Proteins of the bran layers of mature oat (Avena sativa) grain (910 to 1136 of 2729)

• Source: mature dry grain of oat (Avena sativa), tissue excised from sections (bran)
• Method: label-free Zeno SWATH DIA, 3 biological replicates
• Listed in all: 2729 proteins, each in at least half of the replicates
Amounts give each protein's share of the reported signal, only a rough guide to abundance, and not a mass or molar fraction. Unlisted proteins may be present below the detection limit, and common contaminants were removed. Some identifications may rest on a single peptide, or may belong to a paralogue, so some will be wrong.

gene name	accession	name	matched species	amount (ppm)
ERF1-3	P35614	Eukaryotic peptide chain release factor subunit 1-3	Arabidopsis thaliana	91
PYL10	Q7XBY6	Abscisic acid receptor PYL10	Oryza sativa	91
At3g04600	Q9SR15	Tryptophan--tRNA ligase, cytoplasmic	Arabidopsis thaliana	91
LSM6B	O22823	Sm-like protein LSM36B	Arabidopsis thaliana	91
ASMT1	Q6EPG8	Acetylserotonin O-methyltransferase 1	Oryza sativa	91
NDB2	Q94BV7	External alternative NAD(P)H-ubiquinone oxidoreductase B2, mitochondrial	Arabidopsis thaliana	91
AVESA.00001b.r3.1Cg0001316	AVESA.00001b.r3.1Cg0001316.1	uncharacterized		90
At2g44050	O80575	6,7-dimethyl-8-ribityllumazine synthase, chloroplastic	Arabidopsis thaliana	90
FUC95A	Q8L7W8	Alpha-L-fucosidase 2	Arabidopsis thaliana	90
UPL1	Q8GY23	E3 ubiquitin-protein ligase UPL1	Arabidopsis thaliana	90
TCEA1	I4DST8	Tuliposide A-converting enzyme 1, chloroplastic	Tulipa gesneriana	90
At2g27730	Q9ZUX4	Uncharacterized protein At2g27730, mitochondrial	Arabidopsis thaliana	90
HSP24.1	Q6Z7V2	24.1 kDa heat shock protein, mitochondrial	Oryza sativa	90
VCS	Q9LTT8	Enhancer of mRNA-decapping protein 4	Arabidopsis thaliana	90
AVESA.00001b.r3.6Ag0000101	AVESA.00001b.r3.6Ag0000101.1	uncharacterized		90
RANGAP2	Q9M651	RAN GTPase-activating protein 2	Arabidopsis thaliana	90
PURA	O24396	Adenylosuccinate synthetase, chloroplastic	Triticum aestivum	90
FIB1	Q9FEF8	rRNA 2'-O-methyltransferase fibrillarin 1	Arabidopsis thaliana	90
At2g20360	Q9SK66	NADH dehydrogenase [ubiquinone] 1 alpha subcomplex subunit 9, mitochondrial	Arabidopsis thaliana	89
HIR1	Q6ZIV7	Hypersensitive-induced response protein 1	Oryza sativa	89
desi1	Q6GLM5	Desumoylating isopeptidase 1	Xenopus laevis	89
BAG7	Q9LVA0	BAG family molecular chaperone regulator 7	Arabidopsis thaliana	89
APG	Q9LU14	GDSL esterase/lipase APG	Arabidopsis thaliana	89
TIF5A	P80639	Eukaryotic translation initiation factor 5A	Zea mays	89
dapC	P9WPZ4	Probable N-succinyldiaminopimelate aminotransferase DapC	Mycobacterium tuberculosis	89
TIM8	Q9XGY4	Mitochondrial import inner membrane translocase subunit TIM8	Arabidopsis thaliana	89
Os07g0147900	O23877	Ferredoxin--NADP reductase, embryo isozyme, chloroplastic	Oryza sativa	89
RPN7	Q8W425	26S proteasome non-ATPase regulatory subunit 6	Oryza sativa	89
RAN1	P41916	GTP-binding nuclear protein Ran-1	Arabidopsis thaliana	88
Erlin1	Q91X78	Erlin-1	Mus musculus	88
NAA15	Q8VZM1	N-terminal acetyltransferase A complex auxiliary subunit NAA15	Arabidopsis thaliana	88
Os02g0739600	Q6Z5N4	Pyruvate dehydrogenase E1 component subunit alpha-1, mitochondrial	Oryza sativa	88
SRP	Q9SW70	Stress-related protein	Vitis riparia	88
COX5B-1	Q9LW15	Cytochrome c oxidase subunit 5b-1, mitochondrial	Arabidopsis thaliana	88
XDH	Q6AUV1	Xanthine dehydrogenase	Oryza sativa	88
CYP71C4	Q43257	indole-2-monooxygenase	Zea mays	87
VIP3	Q9SZQ5	WD repeat-containing protein VIP3	Arabidopsis thaliana	87
GSA	P18492	Glutamate-1-semialdehyde 2,1-aminomutase, chloroplastic	Hordeum vulgare	87
PFD2	Q9LJ98	Prefoldin subunit 2	Arabidopsis thaliana	87
UBA2C	Q9LKA4	UBP1-associated protein 2C	Arabidopsis thaliana	87
DEX1	F4IYM4	Protein DEFECTIVE IN EXINE FORMATION 1	Arabidopsis thaliana	87
QR2	Q9AYU0	Quinone-oxidoreductase QR2	Triphysaria versicolor	87
CID12	Q9S7N9	Polyadenylate-binding protein-interacting protein 12	Arabidopsis thaliana	87
MINPP1	F1NPQ2	Multiple inositol polyphosphate phosphatase 1	Gallus gallus	86
SPMS	Q94BN2	Spermine synthase	Arabidopsis thaliana	86
RS2Z33	Q8VYA5	Serine/arginine-rich splicing factor RS2Z33	Arabidopsis thaliana	86
PATL3	Q56Z59	Patellin-3	Arabidopsis thaliana	86
SPS5	Q53JI9	Probable sucrose-phosphate synthase 5	Oryza sativa	86
Ergic3	Q9CQE7	Endoplasmic reticulum-Golgi intermediate compartment protein 3	Mus musculus	86
Os01g0962400	Q94DM8	Ubiquitin-fold modifier 1	Oryza sativa	86
NAD7	Q36450	NADH dehydrogenase [ubiquinone] iron-sulfur protein 2	Nicotiana sylvestris	85
EYA	O82162	Protein phosphatase EYA	Arabidopsis thaliana	85
DTC	Q9C5M0	Mitochondrial dicarboxylate/tricarboxylate transporter DTC	Arabidopsis thaliana	85
RAD23	Q40742	Probable ubiquitin receptor RAD23	Oryza sativa	84
RAD23C	Q84L31	Ubiquitin receptor RAD23c	Arabidopsis thaliana	84
AIG2LD	A8MRP2	AIG2-like protein D	Arabidopsis thaliana	84
LACS8	Q9SJD4	Long chain acyl-CoA synthetase 8	Arabidopsis thaliana	84
HMGL	P40620	HMG1/2-like protein	Vicia faba	84
CDC48E	Q9LZF6	Cell division control protein 48 homolog E	Arabidopsis thaliana	84
TSB2	P43284	Tryptophan synthase beta chain 2, chloroplastic	Zea mays	83
AVESA.00001b.r3.3Cg0000938	AVESA.00001b.r3.3Cg0000938.1	uncharacterized		83
DHQS	U3KRF2	3-dehydroquinate synthase, chloroplastic	Actinidia chinensis	83
NOP56	Q95K50	Nucleolar protein 56	Macaca fascicularis	83
TMA22	Q2H5Z7	Translation machinery-associated protein 22	Chaetomium globosum	83
ha1	P83970	Plasma membrane ATPase	Triticum aestivum	83
PCKA	Q9SLZ0	Phosphoenolpyruvate carboxykinase (ATP)	Zea mays	83
tlp	P81370	Thaumatin-like protein	Actinidia deliciosa	83
PMGI	P35493	2,3-bisphosphoglycerate-independent phosphoglycerate mutase	Ricinus communis	82
NIT4	Q6H849	Bifunctional nitrilase/nitrile hydratase NIT4	Oryza sativa	82
AVESA.00001b.r3.2Dg0003807	AVESA.00001b.r3.2Dg0003807.1	uncharacterized		82
PNAA	P81898	Peptide-N4-(N-acetyl-beta-glucosaminyl)asparagine amidase A	Prunus dulcis	82
BXL4	Q9FLG1	Beta-D-xylosidase 4	Arabidopsis thaliana	82
VTE1	Q6K7V6	Probable tocopherol cyclase, chloroplastic	Oryza sativa	82
At4g02580	O22769	NADH dehydrogenase [ubiquinone] flavoprotein 2, mitochondrial	Arabidopsis thaliana	81
AVESA.00001b.r3.4Ag0000128	AVESA.00001b.r3.4Ag0000128.1	uncharacterized		81
At1g26690	Q9LQY3	Transmembrane emp24 domain-containing protein p24delta9	Arabidopsis thaliana	81
XPO1	Q9SMV6	Protein EXPORTIN 1A	Arabidopsis thaliana	81
IDH5	Q945K7	Isocitrate dehydrogenase [NAD] catalytic subunit 5, mitochondrial	Arabidopsis thaliana	81
At2g34160	O22969	Uncharacterized protein At2g34160	Arabidopsis thaliana	81
tolB	Q6MRB2	Tol-Pal system protein TolB	Bdellovibrio bacteriovorus	81
AHASS2	Q9FFF4	Acetolactate synthase small subunit 2, chloroplastic	Arabidopsis thaliana	81
At4g13780	Q9SVN5	Methionine--tRNA ligase, cytoplasmic	Arabidopsis thaliana	81
UBC4	P42748	Ubiquitin-conjugating enzyme E2 4	Arabidopsis thaliana	81
RPL24B	P38666	Large ribosomal subunit protein eL24y	Arabidopsis thaliana	80
SDL5A	Q39828	Dynamin-related protein 5A	Glycine max	80
HDH	Q5NAY4	Histidinol dehydrogenase, chloroplastic	Oryza sativa	80
AATP1	Q39002	ADP,ATP carrier protein 1, chloroplastic	Arabidopsis thaliana	80
fluG	P38094	Protein fluG	Emericella nidulans	80
AVESA.00001b.r3.6Dg0000858	AVESA.00001b.r3.6Dg0000858.1	uncharacterized		80
GSTU17	Q9FUS8	Glutathione S-transferase U17	Arabidopsis thaliana	80
Ncln	Q5XIA1	BOS complex subunit NCLN	Rattus norvegicus	80
CNB1	P42322	Calcineurin subunit B	Naegleria gruberi	80
MORF8	Q9LKA5	Multiple organellar RNA editing factor 8, chloroplastic/mitochondrial	Arabidopsis thaliana	80
PYD1	Q9LVI9	Dihydropyrimidine dehydrogenase (NADP(+)), chloroplastic	Arabidopsis thaliana	79
Os11g0484000	Q2R483	Probable bifunctional methylthioribulose-1-phosphate dehydratase/enolase-phosphatase E1	Oryza sativa	79
LSM7	Q9SI54	Sm-like protein LSM7	Arabidopsis thaliana	79
RBL15	Q8LB17	Rhomboid-like protein 15	Arabidopsis thaliana	79
At5g58090	Q93Z08	Glucan endo-1,3-beta-glucosidase 6	Arabidopsis thaliana	79
SFGH	Q8LAS8	S-formylglutathione hydrolase	Arabidopsis thaliana	79
AVESA.00001b.r3.1Ag0001503	AVESA.00001b.r3.1Ag0001503.1	uncharacterized		79
RE1	Q94HW2	Retrovirus-related Pol polyprotein from transposon RE1	Arabidopsis thaliana	79
DDB_G0282179	Q54SW1	Putative phosphatidylglycerol/phosphatidylinositol transfer protein DDB_G0282179	Dictyostelium discoideum	78
At5g47570	Q9FGK0	NADH dehydrogenase [ubiquinone] 1 beta subcomplex subunit 8, mitochondrial	Arabidopsis thaliana	78
Cacybp	Q6AYK6	Calcyclin-binding protein	Rattus norvegicus	78
AVESA.00001b.r3.7Ag0001018	AVESA.00001b.r3.7Ag0001018.1	uncharacterized		78
IMP3	P54928	Inositol monophosphatase 3	Solanum lycopersicum	78
VLN3	Q67U26	Villin-3	Oryza sativa	78
BT1	P29518	Adenine nucleotide transporter BT1, chloroplastic/amyloplastic/mitochondrial	Zea mays	78
HSA32	Q8GWL1	Protein HEAT-STRESS-ASSOCIATED 32	Arabidopsis thaliana	78
CML16	Q5ZCK5	Probable calcium-binding protein CML16	Oryza sativa	78
Q9SP07	Q9SP07	14-3-3-like protein	Lilium longiflorum	77
APF2	Q9LNJ3	Aspartyl protease family protein 2	Arabidopsis thaliana	77
GAD	Q07346	Glutamate decarboxylase	Petunia hybrida	77
UBC36	Q9FZ48	Ubiquitin-conjugating enzyme E2 36	Arabidopsis thaliana	77
CBP3	P21529	Serine carboxypeptidase 3	Hordeum vulgare	77
GLUD1	Q6K508	Glutelin type-D 1	Oryza sativa	76
GLN1-2/GLN1-3	P14654	Glutamine synthetase cytosolic isozyme 1-2	Oryza sativa	76
GRP1	Q03878	Glycine-rich RNA-binding protein	Daucus carota	76
NOP5-2	Q9MAB3	Probable nucleolar protein 5-2	Arabidopsis thaliana	76
PDRP1	A2YM35	Probable pyruvate, phosphate dikinase regulatory protein, chloroplastic	Oryza sativa	76
TTL	Q9LVM5	Uric acid degradation bifunctional protein TTL	Arabidopsis thaliana	76
UCH2	O04482	Ubiquitin carboxyl-terminal hydrolase 2	Arabidopsis thaliana	76
P5CR	P17817	Pyrroline-5-carboxylate reductase	Glycine max	76
DRG1	Q9LQK0	Developmentally-regulated G-protein 1	Arabidopsis thaliana	76
TCEA2	I4DST9	Tuliposide A-converting enzyme 2, chloroplastic	Tulipa gesneriana	76
CSN2	Q8W207	COP9 signalosome complex subunit 2	Arabidopsis thaliana	76
Os01g0270100	Q0JNR2	Cysteine proteinase inhibitor 12	Oryza sativa	76
Sb05g010020	C5Y210	ATP-dependent (S)-NAD(P)H-hydrate dehydratase	Sorghum bicolor	76
OsI_17385	Q01K11	Gamma-aminobutyrate transaminase 1, mitochondrial	Oryza sativa	76
Os12g0114500	O65091	Non-specific lipid-transfer protein 4	Oryza sativa	76
ACLB-1	Q93VT8	ATP-citrate synthase beta chain protein 1	Oryza sativa	75
OsI_019561	A2Y5G8	Probable histone H2A.4	Oryza sativa	75
AVESA.00001b.r3.4Cg0001185	AVESA.00001b.r3.4Cg0001185.2	uncharacterized		75
AIH	Q8GWW7	Agmatine deiminase	Arabidopsis thaliana	75
KPYG	Q40546	Pyruvate kinase isozyme G, chloroplastic	Nicotiana tabacum	75
Os04g0679100	Q7XKE9	Clathrin light chain 1	Oryza sativa	75
AVESA.00001b.r3.2Dg0001184	AVESA.00001b.r3.2Dg0001184.1	uncharacterized		75
OsI_010151	A2XDK8	UPF0496 protein 1	Oryza sativa	75
GLC1	P52409	Glucan endo-1,3-beta-glucosidase	Triticum aestivum	74
ydiU	Q5NYD9	Protein nucleotidyltransferase YdiU	Aromatoleum aromaticum	74
GGAT1	Q9LR30	Glutamate--glyoxylate aminotransferase 1	Arabidopsis thaliana	74
RUB1/UBQ8	Q9SHE7	Ubiquitin-NEDD8-like protein RUB1	Arabidopsis thaliana	74
UAH	Q2QMN7	Ureidoglycolate hydrolase	Oryza sativa	74
RGLG2	Q9LY87	E3 ubiquitin-protein ligase RGLG2	Arabidopsis thaliana	74
ANTA	Q9ZWR8	Anthocyanin 5-aromatic acyltransferase	Gentiana triflora	74
At5g52840	Q9FLX7	Probable NADH dehydrogenase [ubiquinone] 1 alpha subcomplex subunit 5, mitochondrial	Arabidopsis thaliana	74
CPN10-1/PER57	Q9M1C2	10 kDa chaperonin 1, chloroplastic	Arabidopsis thaliana	74
PSAT2	Q9SHP0	Phosphoserine aminotransferase 2, chloroplastic	Arabidopsis thaliana	74
PAP1	Q9LMX4	Probable inactive purple acid phosphatase 1	Arabidopsis thaliana	74
GER8	Q942A8	Germin-like protein 1-3	Oryza sativa	73
AGO1B	Q7XSA2	Protein argonaute 1B	Oryza sativa	73
5MAT	Q9LJB4	Malonyl-CoA:anthocyanidin 5-O-glucoside-6''-O-malonyltransferase	Arabidopsis thaliana	73
VHA-C	Q9SDS7	V-type proton ATPase subunit C	Arabidopsis thaliana	73
Os03g0255100	Q10NX8	Beta-galactosidase 6	Oryza sativa	73
CCS	Q7XTY9	Copper chaperone for superoxide dismutase, chloroplastic	Oryza sativa	73
SKD1	Q9ZNT0	Protein SUPPRESSOR OF K(+) TRANSPORT GROWTH DEFECT 1	Arabidopsis thaliana	73
TSN	P79769	Translin	Gallus gallus	73
KAS2	Q9C9P4	3-oxoacyl-[acyl-carrier-protein] synthase II, chloroplastic	Arabidopsis thaliana	73
SR30	Q9XFR5	Serine/arginine-rich splicing factor SR30	Arabidopsis thaliana	73
DAAT	Q8L493	D-amino-acid transaminase, chloroplastic	Arabidopsis thaliana	73
ROMT-17	Q7F8T6	Tricin synthase 2	Oryza sativa	73
PUX10	Q9M0N1	Plant UBX domain-containing protein 10	Arabidopsis thaliana	73
RL30	Q5I7K9	Large ribosomal subunit protein eL30	Triticum aestivum	72
RAB7	Q41640	Ras-related protein Rab7	Vigna aconitifolia	72
EMB5	P46517	Late embryogenesis abundant protein EMB564	Zea mays	72
GOS2	A6MZM2	Protein translation factor SUI1 homolog	Oryza sativa	72
GRXS11	Q0IWL9	Monothiol glutaredoxin-S11	Oryza sativa	72
Os01g0624000	Q0JL46	Neutral ceramidase	Oryza sativa	72
PTEN2A	Q9LT75	Phosphatidylinositol 3,4,5-trisphosphate 3-phosphatase and protein-tyrosine-phosphatase PTEN2A	Arabidopsis thaliana	72
CSN5	Q8H936	COP9 signalosome complex subunit 5	Oryza sativa	72
HSBP	Q8GW48	Heat shock factor-binding protein	Arabidopsis thaliana	72
At2g39795	Q8W487	Uncharacterized protein At2g39795, mitochondrial	Arabidopsis thaliana	72
OPR1	Q84QK0	12-oxophytodienoate reductase 1	Oryza sativa	72
CGT	C3W7B0	UDP-glycosyltransferase CGT	Oryza sativa	72
SPAC56F8.03	Q10251	Eukaryotic translation initiation factor 5B	Schizosaccharomyces pombe	72
ORP3C	Q93Y40	Oxysterol-binding protein-related protein 3C	Arabidopsis thaliana	72
pds5b-b	Q5U241	Sister chromatid cohesion protein PDS5 homolog B-B	Xenopus laevis	72
GF14C	Q6ZKC0	14-3-3-like protein GF14-C	Oryza sativa	72
GPAT9	Q8GWG0	Glycerol-3-phosphate acyltransferase 9	Arabidopsis thaliana	72
APT1	Q43199	Adenine phosphoribosyltransferase 1	Triticum aestivum	71
AVESA.00001b.r3.7Ag0001806	AVESA.00001b.r3.7Ag0001806.1	uncharacterized		71
CYTB5-E	Q42342	Cytochrome b5 isoform E	Arabidopsis thaliana	71
PDCB2	Q9SD84	PLASMODESMATA CALLOSE-BINDING PROTEIN 2	Arabidopsis thaliana	71
GLU	Q69RJ0	Ferredoxin-dependent glutamate synthase, chloroplastic	Oryza sativa	71
Os01g0969100	Q8S9Z2	UDP-D-apiose/UDP-D-xylose synthase	Oryza sativa	71
SDN3	Q8RXK2	Small RNA degrading nuclease 3	Arabidopsis thaliana	71
UBP14	Q8L6Y1	Ubiquitin carboxyl-terminal hydrolase 14	Arabidopsis thaliana	71
HIPP07	Q9C5D3	Heavy metal-associated isoprenylated plant protein 7	Arabidopsis thaliana	71
GLYM	P50433	Serine hydroxymethyltransferase, mitochondrial	Solanum tuberosum	71
ptrB	Q59536	Protease 2	Moraxella lacunata	71
nmd3	Q55BF2	60S ribosomal export protein NMD3	Dictyostelium discoideum	71
SKU5	Q9SU40	Monocopper oxidase-like protein SKU5	Arabidopsis thaliana	70
At2g17340	Q949P3	Damage-control phosphatase At2g17340	Arabidopsis thaliana	70
Os07g0507000	Q0D673	Probable protein phosphatase 2C 62	Oryza sativa	70
At3g12260	Q9LHI0	NADH dehydrogenase [ubiquinone] 1 alpha subcomplex subunit 6	Arabidopsis thaliana	70
21D7	Q06364	Probable 26S proteasome non-ATPase regulatory subunit 3	Daucus carota	69
PRP19	Q9AV81	Pre-mRNA-processing factor 19	Oryza sativa	69
At5g08180	Q9LEY9	H/ACA ribonucleoprotein complex subunit 2-like protein	Arabidopsis thaliana	69
CYB5	P40934	Cytochrome b5	Brassica oleracea	69
Os01g0587000	Q8RU33	Probable V-type proton ATPase subunit d	Oryza sativa	69
PUR2	P52420	Phosphoribosylamine--glycine ligase, chloroplastic	Arabidopsis thaliana	69
AVESA.00001b.r3.1Ag0001324	AVESA.00001b.r3.1Ag0001324.1	uncharacterized		69
AVESA.00001b.r3.4Ag0001810	AVESA.00001b.r3.4Ag0001810.1	uncharacterized		69
B0616E02-H0507E05.7	B8AU84	Arginase 1, mitochondrial	Oryza sativa	69
GLB	Q6AUR2	Nitrogen regulatory protein P-II homolog	Oryza sativa	69
Ruvbl2	Q9WTM5	RuvB-like 2	Mus musculus	69
ABCF3	Q8H0V6	ABC transporter F family member 3	Arabidopsis thaliana	69
apgM	A4YIX4	2,3-bisphosphoglycerate-independent phosphoglycerate mutase	Metallosphaera sedula	69
MDN1	A0A1P8AUY4	Midasin	Arabidopsis thaliana	69
FAX3	Q9ZVH7	Protein FATTY ACID EXPORT 3, chloroplastic	Arabidopsis thaliana	69
AVESA.00001b.r3.7Cg0001100	AVESA.00001b.r3.7Cg0001100.1	uncharacterized		69
MBD2	Q8LA53	Methyl-CpG-binding domain-containing protein 2	Arabidopsis thaliana	69
LIF2	Q9ASP6	Heterogeneous nuclear ribonucleoprotein Q	Arabidopsis thaliana	69
LAMP1	Q7Y228	Probable glutamate carboxypeptidase LAMP1	Arabidopsis thaliana	69
OsI_18219	B8AXB6	E3 UFM1-protein ligase 1 homolog	Oryza sativa	69
OsI_19996	A2Y4R8	PHD finger protein ALFIN-LIKE 5	Oryza sativa	69
At3g57050	P53780	Cystathionine beta-lyase, chloroplastic	Arabidopsis thaliana	68
IPI1	O48964	Isopentenyl-diphosphate Delta-isomerase I	Camptotheca acuminata	68
AVESA.00001b.r3.1Dg0003513	AVESA.00001b.r3.1Dg0003513.1	uncharacterized		68
MAGO2	P49030	Protein mago nashi homolog 2	Oryza sativa	68
NAD9	Q35322	NADH dehydrogenase [ubiquinone] iron-sulfur protein 3	Oryza sativa	68
At1g60070	Q9ZUI6	AP-1 complex subunit gamma-2	Arabidopsis thaliana	68
EMC1	Q5ZL00	ER membrane protein complex subunit 1	Gallus gallus	67
AAIP	Q02066	Abscisic acid-inducible protein kinase	Triticum aestivum	67
RNR1	Q9SJ20	Ribonucleoside-diphosphate reductase large subunit	Arabidopsis thaliana	67
SAP130A	P0DKL4	Spliceosome-associated protein 130 A	Arabidopsis thaliana	67
GAL1	Q9SEE5	Galactokinase	Arabidopsis thaliana	67